## IML1 (Vacuolar membrane-associated protein IML1) in Saccharomyces cerevisiae

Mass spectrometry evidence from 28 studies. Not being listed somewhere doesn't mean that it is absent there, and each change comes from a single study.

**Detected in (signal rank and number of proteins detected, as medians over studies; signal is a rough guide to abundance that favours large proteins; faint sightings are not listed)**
• cultured cells — no. 2300 of 3800 (18 studies, middle half 2100 to 2600)

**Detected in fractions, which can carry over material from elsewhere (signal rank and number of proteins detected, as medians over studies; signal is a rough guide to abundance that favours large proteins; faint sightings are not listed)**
• cultured cells, vacuoles — no. 250 of 2000 (1 study)
• cultured cells, 78,000 g pellet — no. 540 of 2800 (1 study)
• cultured cells, 24,000 g pellet — no. 610 of 3400 (1 study)
• cultured cells, 12,000 g pellet — no. 720 of 3600 (1 study)
• cultured cells, carbonate-washed membranes — no. 710 of 2900 (1 study)
• cultured cells, 6,000 g pellet — no. 960 of 4000 (1 study)
• cultured cells, crude membranes — no. 920 of 3500 (1 study)

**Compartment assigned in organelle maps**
• vacuole — yeast cells

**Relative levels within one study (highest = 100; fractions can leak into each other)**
• fractions of cultured cells: ER membranes, Rtn1 immunoisolation 100, carbonate-washed membranes 76, crude membranes 55, whole 33
• fractions of cultured cells: 24,000 g pellet 100, 78,000 g pellet 99, 12,000 g pellet 82, 6,000 g pellet 81, down to 3,000 g pellet 36

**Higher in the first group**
• Saccharomyces cerevisiae chemostat cultures at dilution rate 0.2 per hour | nitrogen limitation (C/N 30) vs carbon limitation | 1.5x (n=2)
• Saccharomyces cerevisiae chemostat cultures at dilution rate 0.2 per hour | nitrogen limitation (C/N 50) vs carbon limitation | 1.5x (n=2)

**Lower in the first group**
• clarified lysate of Saccharomyces cerevisiae BY4742 cells from log-phase culture | desiccated and rehydrated soluble fraction vs total lysate | 2.1x (n=3)

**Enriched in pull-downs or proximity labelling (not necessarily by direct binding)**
• anti-HA pull-downs from Saccharomyces cerevisiae cell lysates | HA-PUB1 WT pull-down vs background control pull-down | 4x (n=5)
• anti-HA pull-downs from Saccharomyces cerevisiae cell lysates | HA-PUB1 mutant N pull-down vs background control pull-down | 2.2x (n=5)
• GFP-Trap pull-downs from baker's yeast cells | Pwp2-GFP pull-down vs GFP alone, both with empty vector | 2.2x (n=4)
• GFP-Trap pull-downs from baker's yeast cells | Pwp2-GFP pull-down vs GFP alone, both with b2-DHFR clogger induced | 2.2x (n=4)
• GFP-Trap pull-downs from baker's yeast cells | Utp18-GFP pull-down vs GFP alone, both with empty vector | 2.3x (n=4)
• anti-HA pull-downs from Saccharomyces cerevisiae cells grown on ethanol | HA-Gid11 pull-down vs untagged control, cells grown on ethanol | 2.7x (n=4)

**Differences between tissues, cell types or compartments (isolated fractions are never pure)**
• Saccharomyces cerevisiae cells expressing Rtn1 bait grown in SCD complete medium | Rtn1-isolated ER membranes vs whole cell lysate | 1.7x higher (n=3)

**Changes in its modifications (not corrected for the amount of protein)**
• S1287 phosphorylation (P47170): Saccharomyces cerevisiae cells grown in synthetic dextrose complete medium | rapamycin for 1 h vs untreated, in npr1 deletion cells | 2.4x lower (n=3)
• S1290 phosphorylation (P47170): Saccharomyces cerevisiae cells grown in synthetic dextrose complete medium | rapamycin for 1 h vs untreated, in npr1 deletion cells | 2.4x lower (n=3)
• S1293 phosphorylation (P47170): Saccharomyces cerevisiae cells grown in synthetic dextrose complete medium | rapamycin for 1 h vs untreated, in npr1 deletion cells | 1.5x lower (n=3)
• S1293 phosphorylation (P47170): Saccharomyces cerevisiae wild-type cells grown in synthetic dextrose complete medium | nitrogen starvation vs exponential growth, wild type | 1.6x lower (n=6)
• S1293 phosphorylation (P47170): Saccharomyces cerevisiae BY4741 cells | starvation vs exponential growth | 6.2x lower (n=2)
• S677 phosphorylation (P47170): Saccharomyces cerevisiae cells grown in synthetic dextrose complete medium | rapamycin for 1 h vs untreated, in npr1 deletion cells | 1.6x higher (n=3)
• S680 phosphorylation (P47170): Saccharomyces cerevisiae cells grown in SD medium | 8 days of starvation vs exponential growth, both untreated | 2.8x lower (n=3)
• S680 phosphorylation (P47170): Saccharomyces cerevisiae cells grown in SD medium | heat shock vs exponential growth, both untreated | 2.6x lower (n=3)
• S680 phosphorylation (P47170): Saccharomyces cerevisiae wild-type cells grown in synthetic dextrose complete medium | nitrogen starvation vs exponential growth, wild type | 2.6x higher (n=6)
• S680 phosphorylation (P47170): Saccharomyces cerevisiae BY4741 cells | starvation vs exponential growth | quantified only in Exponential (n=2)
• T743 phosphorylation (P47170): Saccharomyces cerevisiae cells grown in synthetic dextrose complete medium | rapamycin for 1 h vs untreated, in npr1 deletion cells | 1.9x higher (n=3)
• T743 phosphorylation (P47170): Saccharomyces cerevisiae cells grown in SD medium | 8 days of starvation vs exponential growth, both untreated | quantified only in day 8 untreated (n=3)